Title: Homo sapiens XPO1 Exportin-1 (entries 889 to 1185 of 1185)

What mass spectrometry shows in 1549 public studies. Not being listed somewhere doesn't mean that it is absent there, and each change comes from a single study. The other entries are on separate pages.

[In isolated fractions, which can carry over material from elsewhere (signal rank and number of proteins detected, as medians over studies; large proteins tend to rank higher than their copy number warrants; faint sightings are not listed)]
Huh7 cells, cytoplasm [#230 of 5700 (1 study)]
lung cancer cell lines, culture medium [#200 of 4100 (1 study)]
Expi293F cells, extracellular vesicles [#170 of 2900 (1 study)]
pancreatic cancer cell lines, culture medium [#180 of 2900 (2 studies, 140 to 220)]
LNCaP cells, extracellular vesicles [#210 of 3800 (1 study)]
MHCC97L cells, extracellular vesicles [#130 of 1500 (1 study)]
fibroblasts, cytosol [#270 of 6100 (1 study)]
JEG-3 cells, extracellular vesicles (Homo sapiens with Zika virus) [#140 of 1600 (1 study)]
pancreatic cancer cell lines, cell surface [#220 of 3600 (1 study)]
SiHa cells, cytoplasm [#170 of 2200 (1 study)]
ARH-77 cells, cell surface [#190 of 2500 (1 study)]
BV-173 cells, cell surface [#190 of 2500 (1 study)]
MIHA cells, extracellular vesicles [#160 of 1800 (1 study)]
KOPN-8 cells, cell surface [#180 of 2100 (1 study)]
MHCCLM3 cells, extracellular vesicles [#150 of 1500 (1 study)]
RS4;11 cells, cell surface [#210 of 2600 (1 study)]
iPSC-derived cortical neurons, insoluble fraction [#230 of 3200 (1 study)]
MIA PaCa-2 cells, membranes [#200 of 2300 (1 study)]
HCT116 cells, cytoplasm [#220 of 3000 (2 studies, 110 to 340)]
primary NK cells, extracellular vesicles [#170 of 1700 (1 study)]
plasma cells, cell surface [#240 of 3500 (1 study)]
MOLM-13 cells, mitochondria [#190 of 2100 (1 study)]
BEL-1 cells, cell surface [#200 of 2300 (1 study)]
H522 cells, culture medium [#150 of 1300 (1 study)]
HEK293T cells, culture medium [#160 of 1600 (1 study)]
HEK293 cells, nucleoplasm [#270 of 4000 (1 study)]
PANC-1 cells, culture medium [#230 of 2800 (1 study)]
EBV B lymphoblastoid cells, cell surface [#230 of 2700 (1 study)]
AMO-1 cells, cell surface [#220 of 2600 (3 studies, 170 to 490)]
PC-3 cells, extracellular vesicles [#270 of 3600 (1 study)]
pancreatic cancer cell lines, nucleus [#240 of 2800 (1 study)]
MDA-MB-231 cells, culture medium [#240 of 2800 (2 studies, 180 to 300)]
colorectal cancer cell lines, culture medium [#300 of 4100 (1 study)]
RPMI 8226 cells, cell surface [#260 of 2900 (2 studies, 240 to 280)]
LN-18 cells, culture medium [#110 of 510 (1 study)]
JEG-3 cells, extracellular vesicles [#200 of 1600 (1 study)]
cancer-associated fibroblasts, culture medium [#310 of 4100 (1 study)]
spinal cord, synaptoneurosomes [#360 of 5500 (1 study)]
L363 cells, cell surface [#270 of 3000 (1 study)]
HEK293 cells, polysome fractions 11-20 [#240 of 2300 (1 study)]
REH cells, cell surface [#240 of 2300 (1 study)]
T128 cells, cell surface [#270 of 2800 (1 study)]
brain microvascular endothelial cells, culture medium [#220 of 1700 (1 study)]
U2OS cells, microtubule-enriched residue [#290 of 2800 (1 study)]
MDS-L cells, nucleus [#270 of 2400 (1 study)]
glioblastoma cells, culture medium [#270 of 2300 (2 studies, 130 to 400)]
HEK293 cells, culture medium [#240 of 1900 (2 studies, 210 to 280)]
kidney organoids, cellular fraction [#360 of 4100 (1 study)]
HCT116 cells, nucleus [#340 of 3500 (3 studies, 310 to 460)]
KM12L4a cells, culture medium [#300 of 2700 (1 study)]
retina, extracellular vesicles [#200 of 1300 (1 study)]
BLaER1 cells, chromatin [#400 of 4800 (1 study)]
NGP cells, plasma membrane [#430 of 5500 (1 study)]
HPDE cells, culture medium [#260 of 2000 (1 study)]
PNT2 cells, membranes [#320 of 3000 (1 study)]
HEK293F cells, nucleus [#420 of 5100 (1 study)]
fibroblasts, culture medium [#240 of 1700 (1 study)]
MOLM-14 cells, extracellular vesicles [#320 of 2800 (1 study)]
MIA PaCa-2 cells, culture medium [#300 of 2600 (2 studies, 280 to 320)]
K562 cells, lysosomes [#370 of 3700 (1 study)]
IMR-90 cells, insoluble fraction [#520 of 7300 (1 study)]
fibroblasts, nucleus [#490 of 6600 (1 study)]
fibroblasts, nucleus (Homo sapiens with Murine respirovirus) [#500 of 6600 (1 study)]
SEM cells, cell surface [#300 of 2400 (1 study)]
PANC-1 cells, extracellular vesicles [#310 of 2500 (1 study)]
Huh7 cells, culture medium [#230 of 1400 (1 study)]
HEK293T cells, microsomes [#500 of 6400 (1 study)]
BEAS-2B cells, nucleus [#370 of 3600 (1 study)]
TOM-1 cells, cell surface [#300 of 2300 (1 study)]
MM.1S cells, cell surface [#350 of 2900 (1 study)]
RPE1 cells, chromatin [#460 of 4600 (1 study)]
HNSCC cell lines, culture medium [#370 of 3000 (1 study)]
BEAS-2B cells, cytoplasm [#420 of 3800 (1 study)]
HEK293T cells, gel filtration complex fractions [#270 of 1500 (1 study)]
RKO cells, culture medium [#320 of 2200 (1 study)]
MDA-MB-468 cells, culture medium [#340 of 2400 (1 study)]
SUP-B15 cells, cell surface [#340 of 2300 (1 study)]
SUIT-2 cells, culture medium [#300 of 1900 (1 study)]
MT-2 cells, extracellular vesicles (Homo sapiens with human T-lymphotropic virus 1) [#170 of 570 (1 study)]
rhabdomyosarcoma cells, membranes [#480 of 4500 (1 study)]
HCT116 cells, membranes [#400 of 3100 (2 studies, 390 to 420)]
U2OS cells, mitochondria [#340 of 2100 (1 study)]
brain microvessels, microvessels [#300 of 1600 (1 study)]
virions (Human betaherpesvirus 5 with Homo sapiens) [#400 of 2800 (1 study)]
SU-DHL-5 cells, chromatin [#440 of 3400 (1 study)]
fetal cortex cerebroids, soluble ECM fraction [#410 of 2800 (1 study)]
H69AR cells, membranes [#220 of 830 (1 study)]
MEG-01 cells, secretome [#380 of 2300 (1 study)]
OMM2.5 cells, extracellular vesicles [#310 of 1600 (1 study)]
kidney organoids, extracellular matrix [#470 of 3500 (1 study)]
HEK293F cells, cytosol [#430 of 2900 (1 study)]
Jurkat cells, nucleus [#350 of 1900 (1 study)]
LAPC-4 cells, extracellular vesicles [#610 of 5600 (1 study)]
KBM-7 cells, chromatin [#460 of 3200 (1 study)]
breast adipose tissue, extracellular vesicles [#390 of 2300 (1 study)]
brain microvascular endothelial cells, extracellular vesicles [#390 of 2200 (2 studies, 340 to 440)]
KU812 cells, RNA-binding proteome [#310 of 1400 (1 study)]
HF-TERT fibroblasts, cell surface (Homo sapiens with human cytomegalovirus) [#340 of 1700 (1 study)]
pancreatic cancer cells, culture medium [#300 of 1300 (1 study)]
Jurkat cells, extracellular vesicles [#550 of 4100 (2 studies, 470 to 620)]
HEK293F cells, cytoplasm [#650 of 5700 (1 study)]
angular gyrus, Sarkosyl-soluble fraction [#550 of 4000 (1 study)]
IMR-90 cells, soluble fraction [#720 of 7100 (1 study)]
neutrophils, cytosol [#340 of 1500 (1 study)]
LS1034 cells, culture medium [#670 of 5700 (1 study)]
HCT116 cells, extracellular vesicles [#380 of 1800 (1 study)]
cerebral cortex, synaptoneurosomes [#660 of 5400 (1 study)]
CD4+ T cells, extracellular vesicles [#290 of 1000 (1 study)]
H2228 cells, culture medium [#330 of 1300 (1 study)]
cerebral cortex, microvessels [#720 of 6100 (1 study)]
SW480 cells, extracellular vesicles [#380 of 1600 (2 studies, 360 to 400)]
HCT116 cells, culture medium [#460 of 2400 (2 studies, 450 to 480)]
HBEC34-KT cells, culture medium [#670 of 5000 (1 study)]
NB-EBC1 cells, plasma membrane [#670 of 5000 (1 study)]
endothelial cells, extracellular vesicles [#320 of 1100 (1 study)]
LoVo cells, extracellular vesicles [#420 of 2000 (1 study)]
MDA-MB-231 cells, extracellular vesicles [#420 of 1900 (1 study)]
H1299 cells, nuclear inclusions [#560 of 3300 (1 study)]
HIPEC cells, extracellular vesicles (Homo sapiens with Human betaherpesvirus 5) [#460 of 2300 (1 study)]
MHCC97L cells, culture medium [#320 of 1100 (1 study)]
bronchoalveolar lavage fluid, depleted of abundant proteins [#400 of 1700 (1 study)]
Man-13 embryonic stem cells, culture medium [#470 of 2300 (1 study)]
MIA PaCa-2 cells, soluble fraction [#440 of 2000 (1 study)]
MCF-7 cells, extracellular vesicles [#480 of 2300 (2 studies, 160 to 790)]
AC16 cells, extracellular vesicles [#450 of 2000 (1 study)]
brain microvascular endothelial cells, extracellular vesicles (Homo sapiens with Escherichia coli) [#350 of 1200 (1 study)]
NCI-H358 cells in decellularized lung scaffold, extracellular matrix extract (Homo sapiens with Rattus norvegicus) [#550 of 3000 (1 study)]
U937 cells, culture medium [#460 of 2100 (1 study)]
cerebral cortex, sarkosyl-insoluble fraction [#440 of 1800 (1 study)]
HEK293T cells, extracellular vesicles [#470 of 2100 (2 studies, 450 to 500)]
iPSC-derived astrocytes, culture medium [#590 of 3100 (1 study)]
MDA-MB-231 cells, cytosol [#680 of 4200 (1 study)]
breast fibroblasts, extracellular vesicles [#460 of 1900 (1 study)]
middle frontal gyrus, membranes [#440 of 1700 (1 study)]
fibroblasts, organelles (Homo sapiens with Murine respirovirus) [#870 of 6700 (1 study)]
engineered vascular tissue, soluble extract [#970 of 8100 (1 study)]
neuroblastoma xenograft, plasma membrane [#700 of 4300 (1 study)]
pancreatic stellate cells, cell surface [#450 of 1800 (1 study)]
HS-5 cells, culture medium [#470 of 1900 (1 study)]
MDA-MB-231 cells, nucleus [#740 of 4600 (1 study)]
RPE1 cells, DNA-protein cross-links [#510 of 2200 (1 study)]
pancreatic ductal adenocarcinoma cells, secretome [#610 of 3100 (1 study)]
fibroblasts, organelles [#900 of 6700 (1 study)]
fetal cortex cerebroids, cellular CHAPS-soluble fraction [#580 of 2700 (1 study)]
HT-29 cells, extracellular vesicles [#530 of 2300 (1 study)]
THP-1 cells, culture medium [#490 of 2000 (1 study)]
HUVEC, culture medium [#620 of 3100 (1 study)]
THP-1 macrophages, lipid droplets [#440 of 1600 (1 study)]
HT-29 cells, culture medium [#520 of 2200 (1 study)]
COLO 205 cells, extracellular vesicles [#520 of 2100 (1 study)]
retinal pigment epithelium, mitochondria-enriched fraction [#730 of 4100 (1 study)]
16HBE14o- cells, microvesicles [#700 of 3800 (1 study)]
NCCIT cells, membranes [#660 of 3400 (1 study)]
HIPEC cells, extracellular vesicles [#560 of 2200 (1 study)]
apoptotic bodies, extracellular vesicles [#560 of 2200 (1 study)]
angular gyrus, sarkosyl-insoluble fraction [#1000 of 7500 (1 study)]
IMR-5 cells, plasma membrane [#820 of 4500 (1 study)]
U2OS cells, nucleus [#680 of 3100 (1 study)]
KE-37 cells, centrosomes [#680 of 3000 (1 study)]
Kelly cells, plasma membrane [#760 of 3400 (1 study)]
lung adenocarcinoma cell lines, membranes [#620 of 2200 (1 study)]
engineered vascular tissue, ECM-enriched extract (guanidine) [#1200 of 7800 (1 study)]
HEK293 cells, chromatin [#920 of 4500 (1 study)]
COLO 205 cells, culture medium [#650 of 2200 (1 study)]
NBL-S cells, plasma membrane [#970 of 4800 (1 study)]
HAP1 cells, nucleus [#690 of 2400 (1 study)]
nasal epithelial cells, mucus [#900 of 4000 (1 study)]
N/TERT keratinocytes, cell surface [#770 of 2800 (1 study)]
HCT116 cells, mitochondria [#760 of 2700 (1 study)]
myotubes, culture medium [#740 of 2500 (1 study)]
bronchial epithelial cells, mucus [#950 of 4000 (1 study)]
SH-SY5Y cells, plasma membrane [#1000 of 4600 (1 study)]
SW480 cells, culture medium [#960 of 3700 (2 studies, 460 to 1500)]
iPSC-derived cardiac fibroblast matrix, decellularized extracellular matrix [#1200 of 5700 (1 study)]
Huh7 cells, nucleus [#1100 of 4200 (1 study)]
A549 cells, late endosomes (Homo sapiens with Influenza A virus) [#1400 of 7200 (1 study)]
ASC52telo cells, extracellular vesicles [#1000 of 3700 (1 study)]
SK-N-BE(2)-C cells, plasma membrane [#1200 of 4900 (1 study)]
HEK293F cells, microsomes [#1000 of 3500 (1 study)]
16HBE14o- cells, microvesicles (Homo sapiens with Mycobacteroides abscessus) [#1200 of 4500 (1 study)]
brain white matter, myelin [#1200 of 4600 (1 study)]
foreskin fibroblasts, cytoplasm [#1300 of 5900 (1 study)]
U2OS cells, mitochondria-enriched membranes [#1200 of 3900 (1 study)]
A549 cells, early endosomes (Homo sapiens with Influenza A virus) [#1600 of 7400 (1 study)]
glioblastoma cells, mitochondria-associated membranes [#1600 of 7500 (1 study)]
foreskin fibroblasts, nucleus [#1300 of 4500 (1 study)]
HEK293 cells, mitochondria [#1500 of 5700 (2 studies, 870 to 2100)]

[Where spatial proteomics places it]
cytosol [U2OS cells, NCI-H2009 cells, HFFF2 cells, HEK293 cells, SGBS adipocytes, SGBS preadipocytes, THP-1 cells, iPSC-CMs, CFBE41o- cells, A549 cells]

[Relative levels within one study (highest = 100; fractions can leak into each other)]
liver sinusoidal endothelial cells 100, hepatic stellate cells 75, Kupffer cells 45, hepatocytes 18
COR-L24 cells 100, TT cells 70, KYSE-270 cells 50, SU.86.86 cells 48
PNT2 cells membranes 100, Caco-2 cells membranes 37, SK-BR-3 cells membranes 33
PANC-1 cells 100, PANC-1 and stellate cell co-culture 84
NIH:OVCAR-3 cells 100, KURAMOCHI cells 97, A2780 cells 85, OVSAHO cells 85, down to JHOC-5 cells 50
fractions of HEK293T cells: whole 100, microsomes 72, REEP5-positive ER membrane vesicles 56

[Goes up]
7 days storage vs immediate processing, citrate tube — large extracellular vesicles isolated from blood plasma of healthy adults — 6x (n=3)
triple-negative breast tumor vs matched adjacent non-tumor tissue — surgically resected breast tissue from patients with triple-negative breast cancer — 1.5x (n=9)
SARS-CoV-2 infection (24 h) vs mock — human Calu-3 cells — 1.7x (n=3)
cysteine-free medium vs complete medium (24 h) — human HEK293T cells — 1.5x (n=4)
MG132 vs DMSO in cysteine-free medium — human HEK293T cells — 2.5x (n=4)
MLN4924 vs DMSO in cysteine-free medium — human HEK293T cells — 1.6x (n=4)
iPSC 201B7 vs parental dermal fibroblasts — human induced pluripotent stem cells 201B7 vs human dermal fibroblasts HDF1388 in culture — 1.9x (n=3)
hepatocellular carcinoma tumor vs adjacent non-tumor tissue — liver tissue from patients with hepatocellular carcinoma — 1.6x (n=124)
free fatty acids vs normal medium — 3D primary human hepatocyte liver spheroids — 4x (n=6)
fibrotic honeycomb airways vs non-fibrotic control airways — airway cells laser-microdissected from human lung tissue sections — 1.6x (n=6)
CPYPP (10 µM, 24 h) vs untreated — human MDA-MB-435 cells — 1.5x (n=2)
100 nM crenolanib vs DMSO control — extracellular vesicles secreted by human MOLM-14 acute myeloid leukemia cells — 1.4x (n=3)
10 nM crenolanib plus 50 nM HPI-1 vs DMSO control — extracellular vesicles secreted by human MOLM-14 acute myeloid leukemia cells — 1.3x (n=3)
pancreatic ductal adenocarcinoma vs normal — formalin-fixed paraffin-embedded pancreas tissue from people — 1.5x (n=9)
STAU1 knockdown vs control — human RD embryonal rhabdomyosarcoma cells — 1.6x (n=3)
2 days after wounding vs 1 day after wounding — full-thickness skin biopsies from leg wounds of healthy older adults — 1.3x (n=14)
7 days after wounding vs 1 day after wounding — full-thickness skin biopsies from leg wounds of healthy older adults — 1.3x (n=14)
periprosthetic joint infection vs non-infectious arthroplasty failure — sonicate fluid from arthroplasty components removed at revision surgery from people — 1.8x (n=24)

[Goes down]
CR-1-31-B (10 nM, 36 h) vs DMSO — human A375 melanoma cells — 1.6x (n=4)
c9+FTLD-TDP vs healthy control — brain tissue from human donors — 2.8x (n=10)
STM METTL3 inhibitor vs DMSO — cultured human cells — 1.3x (n=4)
3D bioreactor vs 2D plate culture, supermeres — conditioned medium of human DiFi colorectal cancer cells — 2.7x (n=3)
cerebral amyloid angiopathy vs non-demented controls (Braak 0-3) — frontal cortex tissue homogenates from human donors — 1.9x (n=5)
day 12 of hepatogenic differentiation vs day 0 undifferentiated — human induced pluripotent stem cells undergoing hepatogenic differentiation — 2x (n=4)
day 12 of HC3X differentiation vs day 0 undifferentiated — human induced pluripotent stem cells undergoing hepatogenic differentiation — 2.8x (n=4)
day 20 of HC3X differentiation vs day 0 undifferentiated — human induced pluripotent stem cells undergoing hepatogenic differentiation — 3.3x (n=4)
ionizing radiation-induced senescence vs proliferating cells — human hTERT RPE-1 retinal pigment epithelial cells — 1.6x (n=4)
poliovirus (4 h) vs mock — polysomes isolated from human Huh7 cells — 3.8x (n=3)
day 7 vs day 0 of differentiation — human imBMEP-A immortalized bone marrow erythroid progenitor cells — 2.1x (n=8)
induced hepatocytes vs iPSCs, both control — induced hepatocytes differentiated from human iPSCs in culture vs human induced pluripotent stem cells — 2.2x (n=5)
Ngn2-induced neurons (18 days) vs hiPSCs — human hiPSC-derived Ngn2-induced neurons vs human hiPSCs — 1.9x (n=2)
differentiation time point 10 vs time point 1 — human iPSC-derived NGN2-induced glutamatergic neurons — 2.2x (n=2)
day 8 vs day 0 of neuronal differentiation — H9 human embryonic stem cells differentiating into induced neurons by NGN2 induction — 1.7x (n=2)
day 10 vs day 0 of neuronal differentiation — H9 human embryonic stem cells differentiating into induced neurons by NGN2 induction — 1.7x (n=2)
9 days of differentiation vs undifferentiated iPSCs — human iPSC-derived NGN2-induced glial-free excitatory neurons (igNeurons) differentiated from iPSCs — 2.6x (n=3)
day 40 neurons vs undifferentiated iPSCs — human iPSC-derived NGN2-induced glial-free excitatory neurons (igNeurons) differentiated from iPSCs — 3.1x (n=3)
day 7 of neuronal induction vs undifferentiated iPSCs — human iPSC-derived cells carrying doxycycline-inducible NGN2, cultured feeder-free — 1.6x (n=3)
day 14 of neuronal induction vs undifferentiated iPSCs — human iPSC-derived cells carrying doxycycline-inducible NGN2, cultured feeder-free — 1.6x (n=3)
day 60 vs day 5 of maturation, wild type — human iPSC-derived cardiomyocytes — 1.9x (n=3)
iPSC-derived endothelial cells (day 21) vs undifferentiated iPSCs — human iPSC-derived endothelial cells vs human induced pluripotent stem cells — 1.9x (n=3)
day 17 of differentiation vs day 0 — human induced pluripotent stem cells differentiated into keratinocytes in culture — 1.6x (n=5)
day 7 of neuronal differentiation vs undifferentiated iPSCs — human KOLF2.1J iPSCs differentiated into neurons in culture — 1.7x (n=5)
day 10 of neuronal differentiation vs undifferentiated iPSCs — human KOLF2.1J iPSCs differentiated into neurons in culture — 1.7x (n=5)
day 14 of neuronal differentiation vs undifferentiated iPSCs — human KOLF2.1J iPSCs differentiated into neurons in culture — 1.9x (n=5)
day 21 of neuronal differentiation vs undifferentiated iPSCs — human KOLF2.1J iPSCs differentiated into neurons in culture — 1.7x (n=5)
day 28 of neuronal differentiation vs undifferentiated iPSCs — human KOLF2.1J iPSCs differentiated into neurons in culture — 1.6x (n=5)
day 5 vs day 3 of doxycycline-induced NGN3 differentiation — human NGN3-inducible iPSC-derived neurons (NGN3m line) differentiated in culture — 1.8x (n=3)
day 4 of differentiation vs day 0 iPSCs — human Ff-I01 iPSCs differentiated into hepatocyte-like cells in 2D culture — 1.4x (n=2)
day 7 of differentiation vs day 0 iPSCs — human Ff-I01 iPSCs differentiated into hepatocyte-like cells in 2D culture — 2.6x (n=3)
day 9 of differentiation vs day 0 iPSCs — human Ff-I01 iPSCs differentiated into hepatocyte-like cells in 2D culture — 2.2x (n=3)
day 11 of differentiation vs day 0 iPSCs — human Ff-I01 iPSCs differentiated into hepatocyte-like cells in 2D culture — 2.7x (n=3); this study has 3 more such comparisons
apical-out suspension culture vs Matrigel culture, both in differentiation medium for 6 days — human jejunal enteroids derived from adult stem cells — 1.7x (n=4)
erdafitinib-resistant vs parental — human JMSU1 bladder cancer cells — 1.6x (n=3)
formalin-fixed paraffin-embedded vs fresh frozen preservation — WHO grade I meningioma tumour tissue from patients — 2.1x (n=8)
interferon gamma (M1 polarisation) vs M-CSF-only control — surface proteins of human monocyte-derived macrophages differentiated in culture from CD14+ blood monocytes — 2.1x (n=2)
interleukin-4 (M2a polarisation) vs M-CSF-only control — surface proteins of human monocyte-derived macrophages differentiated in culture from CD14+ blood monocytes — 2x (n=2)
neural progenitor cells vs pluripotent stem cells — neural progenitor cells differentiated from human induced pluripotent stem cells vs human induced pluripotent stem cells — 2x (n=6)
day 18 vs day 0 of neuronal induction, 2D culture — human ReNcell neural stem cells differentiated into neurons — 1.4x (n=2)
500 nM decitabine vs untreated — human SKOV3-IP1 ovarian cancer cells — 1.6x (n=3)
Sertoli cell only syndrome vs obstructive azoospermia with normal spermatogenesis — formalin-fixed paraffin-embedded testis biopsies from men with azoospermia — 1.7x (n=9)
squamous cell carcinoma vs basal cell carcinoma — tumour interstitial fluid from human skin tumour biopsies — 3x (n=7)

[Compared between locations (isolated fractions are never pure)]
embryonal carcinoma cells vs foreskin fibroblasts — Homo sapiens — 1.6x higher (n=3)
density fraction 4 (endo-lysosomal-enriched EVs) vs fraction 1 (plasma membrane-enriched EVs) — extracellular vesicles isolated by density gradient from postmortem brain tissue of individuals with Alzheimer's disease — 3.5x higher (n=8)
density fraction 8 vs fraction 1 — extracellular vesicles isolated by density gradient from postmortem brain tissue of individuals with Alzheimer's disease — 7x higher (n=5)
P1 subpopulation vs unfractionated bulk sEVs — Homo sapiens cardiac progenitor cells extracellular vesicles — 1.9x lower (n=4)
P1 vs P2 subpopulation — small extracellular vesicles from human cardiac progenitor cell cultures, SEC-separated — 1.7x lower (n=4)
nucleus vs cytosol, resting cells — Homo sapiens CD4+ T cells — 2.8x lower (n=3)
membrane/organelle fraction vs cytosol, resting cells — Homo sapiens CD4+ T cells — 1.7x lower (n=3)
nucleus vs cytoplasm in mock-infected cells — Homo sapiens cultured cells — 2.2x lower (n=4)
supermeres vs extracellular vesicle pellet, 3D culture — conditioned medium of human DiFi colorectal cancer cells — 4.3x lower (n=3)
embryonic stem cells vs foreskin fibroblasts — Homo sapiens — 1.6x higher (n=3)
fibroblasts vs embryonic stem cells — Homo sapiens — 2x lower (n=3)
fibroblastic foci vs IPF alveoli — laser-capture microdissected formalin-fixed lung tissue from humans — 2.1x higher (n=12)
foreskin fibroblasts vs HS980 embryonic stem cells — Homo sapiens — 1.3x lower (n=3)
nuclear fraction vs cytoplasmic fraction — Homo sapiens HEK293F cells — 1.9x higher (n=4)
microsomes vs cell lysate — human HEK293T cells expressing cleavable epitope-tagged REEP5 — 1.4x lower (n=3)
microsomes vs cell lysate — human HEK293T cells expressing cleavable epitope-tagged SEC61b — 1.3x lower (n=3)
hepatic stellate cells vs hepatocytes — Homo sapiens — 3.6x higher (n=3)
HUVECs vs iPSCs — Homo sapiens — 2.1x lower (n=3)
KURAMOCHI vs CAOV3 cells — Homo sapiens — 1.6x higher (n=6)
liver sinusoidal endothelial cells vs hepatocytes — Homo sapiens — 5.4x higher (n=3)
MoVes vs small EVs — extracellular vesicles from human MDA-MB-231 breast cancer cells — 1.7x lower (n=3)
extracellular vesicle fraction vs soluble factor fraction — serum-free conditioned medium of human MRC5 lung fibroblasts — 2.7x lower (n=5)
PC3 vs 22RV1 cells, both vehicle controls in full medium — Homo sapiens — 2.4x higher (n=2)
skull vs pelvis — Homo sapiens — 1.5x lower (n=15)
small extracellular vesicles vs cell lysate — human SW480 colorectal cancer cells — 2x lower (n=3)
small extracellular vesicles vs cell lysate — human SW620 colorectal cancer cells — 2.3x lower (n=3)
large extracellular vesicles vs cell lysate — human SW620 colorectal cancer cells — 1.8x lower (n=3)

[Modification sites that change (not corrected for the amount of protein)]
K700 ubiquitination (GlyGly on lysine) (O14980): serpinc1 overexpression vs control lentivirus — human HepG2 cells stably transduced with lentivirus — 2.1x lower (n=3)
S1031 phosphorylation (O14980): DYRK1A(WT)-SFB overexpression vs parental — human RPE-1 retinal pigment epithelial cells — 2.6x lower (n=4)
S1031 phosphorylation (O14980): kinase-dead DYRK1A(K188R)-SFB vs wild-type DYRK1A-SFB overexpression — human RPE-1 retinal pigment epithelial cells — 2.5x higher (n=4)
S1055 phosphorylation (O14980): Salmonella infection (30 min) vs uninfected — human HCT116 cells — 5.1x higher (n=3)
S1055 phosphorylation (O14980): Salmonella infection for 2 h vs 30 min — human HCT116 cells — 2.9x lower (n=3)
S1055 phosphorylation (O14980): overnight delay vs direct processing, both snap-frozen — mononuclear cells from acute myeloid leukemia patient blood, snap-frozen — 2.6x higher (n=2)
S1055 phosphorylation (O14980): okadaic acid vs untreated — human retinal pigment epithelial cells — 2.5x higher (n=3)
S1055 phosphorylation (O14980): DYRK1B-SFB overexpression (doxycycline, 36 h) vs DYRK1B control line — human RPE1 epithelial cells — 1.7x higher (n=2)
S391 phosphorylation (O14980): 10% serum (10 min) vs untreated — human cardiac myocytes (HCM) in culture — 1.8x higher (n=4)
S391 phosphorylation (O14980): 10% serum (10 min) vs untreated — human HaCaT cells — 89x lower (n=4)
S391 phosphorylation (O14980): cisplatin for 24 h vs untreated, V5-CT45 cells — human OVCAR5 ovarian cancer cells — 2.1x lower (n=4)
S391 phosphorylation (O14980): 2 µM rosiglitazone vs solvent control — differentiated human SGBS adipocytes at day 12 — 23x higher (n=4)
S395 phosphorylation (O14980): 10% serum (10 min) vs untreated — human HaCaT cells — 110x higher (n=4)
S397 phosphorylation (O14980): 10% serum (10 min) vs untreated — human HaCaT cells — 2000x higher (n=4)
T187 phosphorylation (O14980): 10% serum (10 min) vs untreated — human DLD-1 cells — 2.5x lower (n=4)